## SCO4989 (Glycerol operon regulatory protein), Streptomyces coelicolor

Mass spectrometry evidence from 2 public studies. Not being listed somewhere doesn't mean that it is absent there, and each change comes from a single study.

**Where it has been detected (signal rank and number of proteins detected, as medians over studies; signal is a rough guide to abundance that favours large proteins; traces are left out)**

* cultured cells — no. 1200 of 2000 (1 study)

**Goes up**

* strain 2H1A vs wild type [Streptomyces coelicolor colonies grown on SFM agar]: 1.9-fold (n=3)
* strain 2H1I vs wild type [Streptomyces coelicolor colonies grown on SFM agar]: 1.8-fold (n=3)
* strain 9H1A vs wild type [Streptomyces coelicolor colonies grown on SFM agar]: 2.2-fold (n=3)
* strain 9H1B vs wild type [Streptomyces coelicolor colonies grown on SFM agar]: 1.6-fold (n=3)